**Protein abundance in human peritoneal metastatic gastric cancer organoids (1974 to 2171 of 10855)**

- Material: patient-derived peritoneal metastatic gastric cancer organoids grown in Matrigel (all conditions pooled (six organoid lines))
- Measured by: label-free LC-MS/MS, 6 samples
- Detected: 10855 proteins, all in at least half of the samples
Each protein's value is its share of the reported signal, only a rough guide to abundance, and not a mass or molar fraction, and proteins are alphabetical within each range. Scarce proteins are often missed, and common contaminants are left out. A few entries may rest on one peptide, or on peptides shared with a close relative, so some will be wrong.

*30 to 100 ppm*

| Gene | Protein id | Description |
| --- | --- | --- |
| ABCF2 | Q9UG63 | ATP-binding cassette sub-family F member 2 |
| ACSS1 | Q9NUB1 | Acetyl-coenzyme A synthetase 2-like, mitochondrial |
| ACSS2 | Q9NR19 | Acetyl-coenzyme A synthetase, cytoplasmic |
| ADD1 | P35611 | Alpha-adducin |
| ADI1 | Q9BV57 | Acireductone dioxygenase |
| ALG1 | Q9BT22 | Chitobiosyldiphosphodolichol beta-mannosyltransferase |
| AMPD2 | Q01433 | AMP deaminase 2 |
| AP3B1 | O00203 | AP-3 complex subunit beta-1 |
| ARL3 | P36405 | ADP-ribosylation factor-like protein 3 |
| ATAD1 | Q8NBU5 | Outer mitochondrial transmembrane helix translocase |
| AUH | Q13825 | Methylglutaconyl-CoA hydratase, mitochondrial |
| BAX | Q07812 | Apoptosis regulator BAX |
| BAZ1B | Q9UIG0 | Tyrosine-protein kinase BAZ1B |
| BCAS2 | O75934 | Pre-mRNA-splicing factor SPF27 |
| BCCIP | Q9P287 | BRCA2 and CDKN1A-interacting protein |
| BLMH | Q13867 | Bleomycin hydrolase |
| BPTF | Q12830 | Nucleosome-remodeling factor subunit BPTF |
| BTF3L4 | Q96K17 | Transcription factor BTF3 homolog 4 |
| CASK | O14936 | Peripheral plasma membrane protein CASK |
| CBX5 | P45973 | Chromobox protein homolog 5 |
| CC2D2A | Q9P2K1 | Coiled-coil and C2 domain-containing protein 2A |
| CCDC28A | Q8IWP9 | Coiled-coil domain-containing protein 28A |
| CDK11B | P21127 | Cyclin-dependent kinase 11B |
| CEP250 | Q9BV73 | Centrosome-associated protein CEP250 |
| CEP72 | Q9P209 | Centrosomal protein of 72 kDa |
| CETN2 | P41208 | Centrin-2 |
| CHERP | Q8IWX8 | Calcium homeostasis endoplasmic reticulum protein |
| CHMP1A | Q9HD42 | Charged multivesicular body protein 1a |
| CIB1 | Q99828 | Calcium and integrin-binding protein 1 |
| CLU | P10909 | Clusterin |
| CNPY3 | Q9BT09 | Protein canopy homolog 3 |
| COPS2 | P61201 | COP9 signalosome complex subunit 2 |
| COPS5 | Q92905 | COP9 signalosome complex subunit 5 |
| COPS6 | Q7L5N1 | COP9 signalosome complex subunit 6 |
| COQ9 | O75208 | Ubiquinone biosynthesis protein COQ9, mitochondrial |
| COX7A2L | O14548 | Cytochrome c oxidase subunit 7A2-like, mitochondrial |
| COX7C | P15954 | Cytochrome c oxidase subunit 7C, mitochondrial |
| CYB5R1 | Q9UHQ9 | NADH-cytochrome b5 reductase 1 |
| CYP4F11 | Q9HBI6 | Cytochrome P450 4F11 |
| DCTN1 | Q14203 | Dynactin subunit 1 |
| DENR | O43583 | Density-regulated protein |
| DNAJC9 | Q8WXX5 | DnaJ homolog subfamily C member 9 |
| DPAGT1 | Q9H3H5 | UDP-N-acetylglucosamine--dolichyl-phosphate N-acetylglucosaminephosphotransferase |
| DYNC1LI1 | Q9Y6G9 | Cytoplasmic dynein 1 light intermediate chain 1 |
| DYNC1LI2 | O43237 | Cytoplasmic dynein 1 light intermediate chain 2 |
| EEF1E1 | O43324 | Eukaryotic translation elongation factor 1 epsilon-1 |
| EIF2AK2 | P19525 | Interferon-induced, double-stranded RNA-activated protein kinase |
| EIF2B3 | Q9NR50 | Translation initiation factor eIF2B subunit gamma |
| EMG1 | Q92979 | Ribosomal RNA small subunit methyltransferase NEP1 |
| ENSA | O43768 | Alpha-endosulfine |
| EPS8 | Q12929 | Epidermal growth factor receptor kinase substrate 8 |
| EPX | P11678 | Eosinophil peroxidase |
| ERGIC3 | Q9Y282 | Endoplasmic reticulum-Golgi intermediate compartment protein 3 |
| ERLIN1 | O75477 | Erlin-1 |
| ESRP1 | Q6NXG1 | Epithelial splicing regulatory protein 1 |
| ESYT2 | A0FGR8 | Extended synaptotagmin-2 |
| F13A1 | P00488 | Coagulation factor XIII A chain |
| FAM120A | Q9NZB2 | Constitutive coactivator of PPAR-gamma-like protein 1 |
| FKBP10 | Q96AY3 | Peptidyl-prolyl cis-trans isomerase FKBP10 |
| FKBP8 | Q14318 | Peptidyl-prolyl cis-trans isomerase FKBP8 |
| FLOT1 | O75955 | Flotillin-1 |
| GDI1 | P31150 | Rab GDP dissociation inhibitor alpha |
| GFAP | P14136 | Glial fibrillary acidic protein |
| GNPNAT1 | Q96EK6 | Glucosamine 6-phosphate N-acetyltransferase |
| GPAT3 | Q53EU6 | Glycerol-3-phosphate acyltransferase 3 |
| GRB2 | P62993 | Growth factor receptor-bound protein 2 |
| GRN | P28799 | Progranulin |
| GUSB | P08236 | Beta-glucuronidase |
| GYG1 | P46976 | Glycogenin-1 |
| HERC2 | O95714 | E3 ubiquitin-protein ligase HERC2 |
| HMGN2 | P05204 | Non-histone chromosomal protein HMG-17 |
| HS2ST1 | Q7LGA3 | Heparan sulfate 2-O-sulfotransferase 1 |
| HSPA4L | O95757 | Heat shock 70 kDa protein 4L |
| HTATSF1 | O43719 | 17S U2 SnRNP complex component HTATSF1 |
| IGBP1 | P78318 | Immunoglobulin-binding protein 1 |
| JAGN1 | Q8N5M9 | Protein jagunal homolog 1 |
| JPT2 | Q9H910 | Jupiter microtubule associated homolog 2 |
| KDM1A | O60341 | Lysine-specific histone demethylase 1A |
| KPNA6 | O60684 | Importin subunit alpha-7 |
| LGALS9 | O00182 | Galectin-9 |
| LPCAT1 | Q8NF37 | Lysophosphatidylcholine acyltransferase 1 |
| LSG1 | Q9H089 | Large subunit GTPase 1 homolog |
| LSM3 | P62310 | U6 snRNA-associated Sm-like protein LSm3 |
| MAN2A1 | Q16706 | Alpha-mannosidase 2 |
| MAP2K3 | P46734 | Dual specificity mitogen-activated protein kinase kinase 3 |
| MBNL1 | Q9NR56 | Muscleblind-like protein 1 |
| MFN2 | O95140 | Mitofusin-2 |
| MGAT2 | Q10469 | Alpha-1,6-mannosyl-glycoprotein 2-beta-N-acetylglucosaminyltransferase |
| MKKS | Q9NPJ1 | Molecular chaperone MKKS |
| MMUT | P22033 | Methylmalonyl-CoA mutase, mitochondrial |
| MPC2 | O95563 | Mitochondrial pyruvate carrier 2 |
| MRI1 | Q9BV20 | Methylthioribose-1-phosphate isomerase |
| MRPL16 | Q9NX20 | Large ribosomal subunit protein uL16m |
| MRPL2 | Q5T653 | Large ribosomal subunit protein uL2m |
| MRPL20 | Q9BYC9 | Large ribosomal subunit protein bL20m |
| MRPL3 | P09001 | Large ribosomal subunit protein uL3m |
| MRPL33 | O75394 | Large ribosomal subunit protein bL33m |
| MRPL55 | Q7Z7F7 | Large ribosomal subunit protein mL55 |
| MRPS10 | P82664 | Small ribosomal subunit protein uS10m |
| MRPS9 | P82933 | Small ribosomal subunit protein uS9m |
| MTX2 | O75431 | Metaxin-2 |
| NCKAP1 | Q9Y2A7 | Nck-associated protein 1 |
| NDUFA2 | O43678 | NADH dehydrogenase [ubiquinone] 1 alpha subcomplex subunit 2 |
| NDUFS4 | O43181 | NADH dehydrogenase [ubiquinone] iron-sulfur protein 4, mitochondrial |
| NDUFS6 | O75380 | NADH dehydrogenase [ubiquinone] iron-sulfur protein 6, mitochondrial |
| NDUFS8 | O00217 | NADH dehydrogenase [ubiquinone] iron-sulfur protein 8, mitochondrial |
| NIFK | Q9BYG3 | MKI67 FHA domain-interacting nucleolar phosphoprotein |
| NIPSNAP3A | Q9UFN0 | Protein NipSnap homolog 3A |
| NOC2L | Q9Y3T9 | Nucleolar complex protein 2 homolog |
| NPTN | Q9Y639 | Neuroplastin |
| NRDC | O43847 | Nardilysin |
| NT5C2 | P49902 | Cytosolic purine 5'-nucleotidase |
| NTPCR | Q9BSD7 | Cancer-related nucleoside-triphosphatase |
| NUDT19 | A8MXV4 | Acyl-coenzyme A diphosphatase NUDT19 |
| NUP133 | Q8WUM0 | Nuclear pore complex protein Nup133 |
| NUP214 | P35658 | Nuclear pore complex protein Nup214 |
| NUP35 | Q8NFH5 | Nucleoporin NUP35 |
| OXA1L | Q15070 | Mitochondrial inner membrane protein OXA1L |
| PBDC1 | Q9BVG4 | Protein PBDC1 |
| PCYT2 | Q99447 | Ethanolamine-phosphate cytidylyltransferase |
| PEX11B | O96011 | Peroxisomal membrane protein 11B |
| PHGDH | O43175 | D-3-phosphoglycerate dehydrogenase |
| PIGR | P01833 | Polymeric immunoglobulin receptor |
| PIGS | Q96S52 | GPI-anchor transamidase component PIGS |
| PIGT | Q969N2 | GPI-anchor transamidase component PIGT |
| PITPNA | Q00169 | Phosphatidylinositol transfer protein alpha isoform |
| PLBD2 | Q8NHP8 | Putative phospholipase B-like 2 |
| PLCB3 | Q01970 | 1-phosphatidylinositol 4,5-bisphosphate phosphodiesterase beta-3 |
| PLRG1 | O43660 | Pleiotropic regulator 1 |
| POLR1D | POLR1D |  |
| POLR2A | P24928 | DNA-directed RNA polymerase II subunit RPB1 |
| PPIE | Q9UNP9 | Peptidyl-prolyl cis-trans isomerase E |
| PPL | O60437 | Periplakin |
| PPP1CC | P36873 | Serine/threonine-protein phosphatase PP1-gamma catalytic subunit |
| PPP1R7 | Q15435 | Protein phosphatase 1 regulatory subunit 7 |
| PRAF2 | O60831 | PRA1 family protein 2 |
| PRP4K | Q13523 | Serine/threonine-protein kinase PRP4 homolog |
| PRPF31 | Q8WWY3 | U4/U6 small nuclear ribonucleoprotein Prp31 |
| PRPF4 | O43172 | U4/U6 small nuclear ribonucleoprotein Prp4 |
| PRPSAP1 | Q14558 | Phosphoribosyl pyrophosphate synthase-associated protein 1 |
| PRRC2A | P48634 | Protein PRRC2A |
| PRRC2C | Q9Y520 | Protein PRRC2C |
| PTRH2 | Q9Y3E5 | Peptidyl-tRNA hydrolase 2, mitochondrial |
| PUM3 | Q15397 | Pumilio homolog 3 |
| PYGL | P06737 | Glycogen phosphorylase, liver form |
| RAB13 | P51153 | Ras-related protein Rab-13 |
| RBM12 | Q9NTZ6 | RNA-binding protein 12 |
| RBX1 | P62877 | E3 ubiquitin-protein ligase RBX1 |
| RDH10 | Q8IZV5 | Retinol dehydrogenase 10 |
| RFC5 | P40937 | Replication factor C subunit 5 |
| RHOG | P84095 | Rho-related GTP-binding protein RhoG |
| RPF2 | Q9H7B2 | Ribosome production factor 2 homolog |
| RPL7L1 | Q6DKI1 | Ribosomal protein uL30-like |
| SAE1 | Q9UBE0 | SUMO-activating enzyme subunit 1 |
| SAMD9 | Q5K651 | Sterile alpha motif domain-containing protein 9 |
| SCAMP3 | O14828 | Secretory carrier-associated membrane protein 3 |
| SCRIB | SCRIB |  |
| SDF2L1 | Q9HCN8 | Stromal cell-derived factor 2-like protein 1 |
| SEC23IP | Q9Y6Y8 | SEC23-interacting protein |
| SEC24D | O94855 | Protein transport protein Sec24D |
| SH3GL1 | Q99961 | Endophilin-A2 |
| SH3KBP1 | Q96B97 | SH3 domain-containing kinase-binding protein 1 |
| SIGMAR1 | Q99720 | Sigma non-opioid intracellular receptor 1 |
| SLC7A5 | Q01650 | Large neutral amino acids transporter small subunit 1 |
| SMAP | O00193 | Small acidic protein |
| SMARCC2 | Q8TAQ2 | SWI/SNF complex subunit SMARCC2 |
| SMC4 | Q9NTJ3 | Structural maintenance of chromosomes protein 4 |
| SNX5 | Q9Y5X3 | Sorting nexin-5 |
| SNX6 | Q9UNH7 | Sorting nexin-6 |
| SRP72 | O76094 | Signal recognition particle subunit SRP72 |
| STARD10 | Q9Y365 | START domain-containing protein 10 |
| STXBP3 | O00186 | Syntaxin-binding protein 3 |
| SUN1 | O94901 | SUN domain-containing protein 1 |
| TAMM41 | Q96BW9 | Phosphatidate cytidylyltransferase, mitochondrial |
| TBL2 | Q9Y4P3 | Transducin beta-like protein 2 |
| TEX264 | Q9Y6I9 | Testis-expressed protein 264 |
| THOC1 | Q96FV9 | THO complex subunit 1 |
| THOC3 | Q96J01 | THO complex subunit 3 |
| THOC6 | Q86W42 | THO complex subunit 6 |
| TIMP1 | P01033 | Metalloproteinase inhibitor 1 |
| TMBIM1 | Q969X1 | Protein lifeguard 3 |
| TMBIM6 | P55061 | Bax inhibitor 1 |
| TNIK | Q9UKE5 | TRAF2 and NCK-interacting protein kinase |
| TOMM22 | Q9NS69 | Mitochondrial import receptor subunit TOM22 homolog |
| TPP2 | P29144 | Tripeptidyl-peptidase 2 |
| TPPP3 | Q9BW30 | Tubulin polymerization-promoting protein family member 3 |
| TRAPPC3 | O43617 | Trafficking protein particle complex subunit 3 |
| TSG101 | Q99816 | Tumor susceptibility gene 101 protein |
| TTC1 | Q99614 | Tetratricopeptide repeat protein 1 |
| TWF2 | Q6IBS0 | Twinfilin-2 |
| UBR4 | Q5T4S7 | E3 ubiquitin-protein ligase UBR4 |
| UTP20 | O75691 | Small subunit processome component 20 homolog |
| VPS13A | Q96RL7 | Intermembrane lipid transfer protein VPS13A |
| XIRP1 | Q702N8 | Xin actin-binding repeat-containing protein 1 |
| YES1 | P07947 | Tyrosine-protein kinase Yes |
| ZC3H15 | Q8WU90 | Zinc finger CCCH domain-containing protein 15 |
| ZFR | Q96KR1 | Zinc finger RNA-binding protein |
| ZNF516 | Q92618 | Zinc finger protein 516 |